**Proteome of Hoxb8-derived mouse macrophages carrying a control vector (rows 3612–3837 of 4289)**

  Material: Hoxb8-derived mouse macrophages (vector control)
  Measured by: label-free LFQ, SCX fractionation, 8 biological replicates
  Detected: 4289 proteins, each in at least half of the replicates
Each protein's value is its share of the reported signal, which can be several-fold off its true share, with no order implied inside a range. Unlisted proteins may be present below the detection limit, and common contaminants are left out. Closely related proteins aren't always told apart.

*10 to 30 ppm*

| gene name | protein |
| --- | --- |
| Abcb1a | ATP-dependent translocase ABCB1 |
| Abcc4 | ATP-binding cassette sub-family C member 4 |
| Afg3l1 | Mitochondrial inner membrane m-AAA protease component AFG3L1 |
| Aldh1l1 | Cytosolic 10-formyltetrahydrofolate dehydrogenase |
| Ampd3 | AMP deaminase 3 |
| Anapc1 | Anaphase-promoting complex subunit 1 |
| Anapc5 | Anaphase-promoting complex subunit 5 |
| Antkmt | Adenine nucleotide translocase lysine N-methyltransferase |
| Ap1g2 | AP-1 complex subunit gamma-like 2 |
| Arb2a | Cotranscriptional regulator ARB2A |
| Arfrp1 | ADP-ribosylation factor-related protein 1 |
| Atp7a | Copper-transporting ATPase 1 |
| Atp8a1 | Phospholipid-transporting ATPase IA |
| Atxn7l3b | Ataxin-7-like protein 3B |
| Bod1l | Biorientation of chromosomes in cell division protein 1-like 1 |
| Brd2 | Bromodomain-containing protein 2 |
| Bsg | Basigin |
| Capn7 | Calpain-7 |
| Cask | Peripheral plasma membrane protein CASK |
| Casp9 | Caspase-9 |
| Cdk5rap2 | CDK5 regulatory subunit-associated protein 2 |
| Cep128 | Centrosomal protein of 128 kDa |
| Cfap418 | Cilia- and flagella-associated protein 418 |
| Chlsn | Cholesin |
| Clec4d | C-type lectin domain family 4 member D |
| Clec6a | C-type lectin domain family 6 member A |
| Clpb | Mitochondrial disaggregase |
| Cmip | C-Maf-inducing protein |
| COA4 | Cytochrome c oxidase assembly factor 4 homolog, mitochondrial |
| Cog1 | Conserved oligomeric Golgi complex subunit 1 |
| Csnk1d/Csnk1e | Casein kinase I isoform delta |
| Cwf19l1 | CWF19-like protein 1 |
| Ddx20 | Probable ATP-dependent RNA helicase DDX20 |
| Ddx41 | Probable ATP-dependent RNA helicase DDX41 |
| Dennd6a | Protein DENND6A |
| Derpc | Decreased expression in renal and prostate cancer protein |
| Dgke | Diacylglycerol kinase epsilon |
| Dgkh | Diacylglycerol kinase eta |
| Dis3 | Exosome complex exonuclease RRP44 |
| Dlg1 | Disks large homolog 1 |
| Dmac2l | ATP synthase subunit s, mitochondrial |
| Dnajc25 | DnaJ homolog subfamily C member 25 |
| Dnttip2 | Deoxynucleotidyltransferase terminal-interacting protein 2 |
| Dpp9 | Dipeptidyl peptidase 9 |
| Dtymk | Thymidylate kinase |
| Dyrk1a | Dual specificity tyrosine-phosphorylation-regulated kinase 1A |
| Ebp | 3-beta-hydroxysteroid-Delta(8),Delta(7)-isomerase |
| Elf1 | ETS-related transcription factor Elf-1 |
| Eri1 | 3'-5' exoribonuclease 1 |
| Esf1 | ESF1 homolog |
| Exosc8 | Exosome complex component RRP43 |
| Extl2 | Exostosin-like 2 |
| Fads1 | Acyl-CoA (8-3)-desaturase |
| Fahd1 | Oxaloacetate tautomerase FAHD1, mitochondrial |
| Fam111a | Serine protease FAM111A |
| Fbxo6 | F-box only protein 6 |
| Fhip2a | FHF complex subunit HOOK interacting protein 2A |
| Fig4 | Polyphosphoinositide phosphatase |
| Fundc2 | FUN14 domain-containing protein 2 |
| Gdap2 | Ganglioside-induced differentiation-associated protein 2 |
| Gdpd1 | Lysophospholipase D GDPD1 |
| Get4 | Golgi to ER traffic protein 4 homolog |
| Gga3 | ADP-ribosylation factor-binding protein GGA3 |
| Gins2 | DNA replication complex GINS protein PSF2 |
| Gpatch8 | G patch domain-containing protein 8 |
| Gtpbp1 | GTP-binding protein 1 |
| H6pd | GDH/6PGL endoplasmic bifunctional protein |
| Hbs1l | HBS1-like protein |
| Hdhd5 | Haloacid dehalogenase-like hydrolase domain-containing 5 |
| Heatr5b | HEAT repeat-containing protein 5B |
| Hm13 | Signal peptide peptidase |
| Hsdl1 | Inactive hydroxysteroid dehydrogenase-like protein 1 |
| Incenp | Inner centromere protein |
| Inpp4a | Inositol polyphosphate-4-phosphatase type I A |
| IntS13 | Integrator complex subunit 13 |
| Ints9 | Integrator complex subunit 9 |
| Isy1 | Pre-mRNA-splicing factor ISY1 homolog |
| Kif4 | Chromosome-associated kinesin KIF4 |
| Kri1 | Protein KRI1 homolog |
| Las1l | Ribosomal biogenesis protein LAS1L |
| Ldlr | Low-density lipoprotein receptor |
| Lemd2 | LEM domain-containing protein 2 |
| Lipe | Hormone-sensitive lipase |
| Llph | Protein LLP homolog |
| Lmbrd2 | G-protein coupled receptor-associated protein LMBRD2 |
| Lonp2 | Lon protease homolog 2, peroxisomal |
| Lsm1 | U6 snRNA-associated Sm-like protein LSm1 |
| Ltv1 | Protein LTV1 homolog |
| Lyar | Cell growth-regulating nucleolar protein |
| Lyst | Lysosomal-trafficking regulator |
| Mad1l1 | Mitotic spindle assembly checkpoint protein MAD1 |
| Mak16 | Protein MAK16 homolog |
| Mapkapk3 | MAP kinase-activated protein kinase 3 |
| Mcur1 | Mitochondrial calcium uniporter regulator 1 |
| Med12 | Mediator of RNA polymerase II transcription subunit 12 |
| Med15 | Mediator of RNA polymerase II transcription subunit 15 |
| Med22 | Mediator of RNA polymerase II transcription subunit 22 |
| Mfn1 | Mitofusin-1 |
| Mgat1 | Alpha-1,3-mannosyl-glycoprotein 2-beta-N-acetylglucosaminyltransferase |
| Mgat5 | Alpha-1,6-mannosylglycoprotein 6-beta-N-acetylglucosaminyltransferase A |
| Mkln1 | Muskelin |
| Mnat1 | CDK-activating kinase assembly factor MAT1 |
| Mon2 | Protein MON2 homolog |
| Mphosph10 | U3 small nucleolar ribonucleoprotein protein MPP10 |
| Mrfap1 | MORF4 family-associated protein 1 |
| Mrpl10 | Large ribosomal subunit protein uL10m |
| Mrpl48 | Large ribosomal subunit protein mL48 |
| Msi2 | RNA-binding protein Musashi homolog 2 |
| Mtmr1 | Phosphatidylinositol-3-phosphate phosphatase MTMR1 |
| Mtmr10 | Myotubularin-related protein 10 |
| Nat2 | Arylamine N-acetyltransferase 2 |
| Ncbp3 | Nuclear cap-binding protein subunit 3 |
| Ncoa3 | Nuclear receptor coactivator 3 |
| Ncoa7 | Nuclear receptor coactivator 7 |
| Nde1 | Nuclear distribution protein nudE homolog 1 |
| Nelfe | Negative elongation factor E |
| Nemf | Ribosome quality control complex subunit NEMF |
| Nfxl1 | Nuclear transcription factor, X-box binding-like 1 |
| Nhsl3 | NHS-like protein 3 |
| Nipbl | Nipped-B-like protein |
| Nlrp3 | NACHT, LRR and PYD domains-containing protein 3 |
| Nmd3 | 60S ribosomal export protein NMD3 |
| Nmnat3 | Nicotinamide/nicotinic acid mononucleotide adenylyltransferase 3 |
| Nmt2 | Glycylpeptide N-tetradecanoyltransferase 2 |
| Nrbf2 | Nuclear receptor-binding factor 2 |
| Nudcd3 | NudC domain-containing protein 3 |
| Nup35 | Nucleoporin NUP35 |
| Ogfr | Opioid growth factor receptor |
| Pak1ip1 | p21-activated protein kinase-interacting protein 1 |
| Papola | Poly(A) polymerase alpha |
| Pars2 | Probable proline--tRNA ligase, mitochondrial |
| Pcyt2 | Ethanolamine-phosphate cytidylyltransferase |
| Pdcd4 | Programmed cell death protein 4 |
| Pdk3 | [Pyruvate dehydrogenase (acetyl-transferring)] kinase isozyme 3, mitochondrial |
| Pelp1 | Proline-, glutamic acid- and leucine-rich protein 1 |
| Pex5 | Peroxisomal targeting signal 1 receptor |
| Pfkfb2 | 6-phosphofructo-2-kinase/fructose-2,6-bisphosphatase 2 |
| Pih1d1 | PIH1 domain-containing protein 1 |
| Plcl2 | Inactive phospholipase C-like protein 2 |
| Plekhm2 | Pleckstrin homology domain-containing family M member 2 |
| Pofut1 | GDP-fucose protein O-fucosyltransferase 1 |
| Polr1c | DNA-directed RNA polymerases I and III subunit RPAC1 |
| Polr3a | DNA-directed RNA polymerase |
| Pop1 | Processing of precursor 1, ribonuclease P/MRP family, (S. cerevisiae) |
| Prc1 | Protein regulator of cytokinesis 1 |
| Prkx | cAMP-dependent protein kinase catalytic subunit PRKX |
| Prpf38b | Pre-mRNA-splicing factor 38B |
| Psmg3 | Proteasome assembly chaperone 3 |
| Pum1 | Pumilio homolog 1 |
| Pus1 | Pseudouridylate synthase 1 homolog |
| Rab11fip1 | Rab11 family-interacting protein 1 |
| Rab22a | Ras-related protein Rab-22A |
| Rbbp5 | Retinoblastoma-binding protein 5 |
| Rbbp6 | E3 ubiquitin-protein ligase RBBP6 |
| Rbm5 | RNA-binding protein 5 |
| Rbm6 | RNA binding motif protein 6 |
| Rdh13 | Retinol dehydrogenase 13 |
| Rdh14 | Retinol dehydrogenase 14 |
| Relch | RAB11-binding protein RELCH |
| Rfc1 | Replication factor C subunit 1 |
| Rfc3 | Replication factor C subunit 3 |
| Rgs19 | Regulator of G-protein signaling 19 |
| Rhot2 | Mitochondrial Rho GTPase 2 |
| Rilpl2 | RILP-like protein 2 |
| Rrp8 | Ribosomal RNA-processing protein 8 |
| Rtn4ip1 | NAD(P)H oxidoreductase RTN4IP1, mitochondrial |
| Rubcn | Run domain Beclin-1-interacting and cysteine-rich domain-containing protein |
| Sap30bp | SAP30-binding protein |
| Sbf1 | Myotubularin-related protein 5 |
| Sbno1 | Protein strawberry notch homolog 1 |
| Scrn3 | Secernin-3 |
| Sec16a | Protein transport protein Sec16A |
| Sirt7 | NAD-dependent protein deacetylase sirtuin-7 |
| Slc35b2 | Adenosine 3'-phospho 5'-phosphosulfate transporter 1 |
| Slc4a1ap | Solute carrier family 4 (anion exchanger), member 1, adaptor protein |
| Slu7 | Pre-mRNA-splicing factor SLU7 |
| Smg1 | Serine/threonine-protein kinase SMG1 |
| Smpd2 | Sphingomyelin phosphodiesterase 2 |
| Snx13 | Sorting nexin-13 |
| Snx15 | Sorting nexin-15 |
| Sowahc | Ankyrin repeat domain-containing protein SOWAHC |
| Spryd4 | SPRY domain-containing protein 4 |
| Stambpl1 | AMSH-like protease |
| Stat2 | Signal transducer and activator of transcription 2 |
| Stau1 | Double-stranded RNA-binding protein Staufen homolog 1 |
| Stn1 | CST complex subunit STN1 |
| Strada | STE20-related kinase adapter protein alpha |
| Sun1 | SUN domain-containing protein 1 |
| Supv3l1 | ATP-dependent RNA helicase SUPV3L1, mitochondrial |
| Tank | TRAF family member-associated NF-kappa-B activator |
| Tars2 | Threonine--tRNA ligase, mitochondrial |
| Tbc1d4 | TBC1 domain family member 4 |
| Tbl3 | Transducin beta-like protein 3 |
| Thoc5 | THO complex subunit 5 homolog |
| Thtpa | Thiamine-triphosphatase |
| Timm29 | Mitochondrial import inner membrane translocase subunit Tim29 |
| Tle1/Tle4 | Transducin-like enhancer protein 1 |
| Tmed8 | Protein TMED8 |
| Tmem230 | Transmembrane protein 230 |
| Tmf1 | TATA element modulatory factor |
| Tnpo2 | Transportin-2 |
| Tnrc6b | Trinucleotide repeat-containing gene 6B protein |
| Tp53rkb | EKC/KEOPS complex subunit Tp53rkb |
| Traf2 | TNF receptor-associated factor 2 |
| Trim56 | E3 ubiquitin-protein ligase TRIM56 |
| Trmt5 | tRNA (guanine(37)-N(1))-methyltransferase |
| Tsc2 | Tuberin |
| Tsc22d4 | TSC22 domain family protein 4 |
| Ttc27 | Tetratricopeptide repeat protein 27 |
| Ttc5 | Tetratricopeptide repeat protein 5 |
| Tubgcp2 | Gamma-tubulin complex component 2 |
| Ube2b | Ubiquitin-conjugating enzyme E2 B |
| Ubp1 | Upstream-binding protein 1 |
| Ubqln4 | Ubiquilin-4 |
| Ubr3 | E3 ubiquitin-protein ligase UBR3 |
| Unc13d | Protein unc-13 homolog D |
| Uros | Uroporphyrinogen-III synthase |
| Uvrag | UV radiation resistance-associated protein |
| Virma | Protein virilizer homolog |
| Wapl | Wings apart-like protein homolog |
| Wdr43 | WD repeat-containing protein 43 |
| Xab2 | Pre-mRNA-splicing factor SYF1 |
| Xpo5 | Exportin-5 |
| Zfand6 | AN1-type zinc finger protein 6 |
| Znf512 | Zinc finger protein 512 |
| Znf598 | E3 ubiquitin-protein ligase ZNF598 |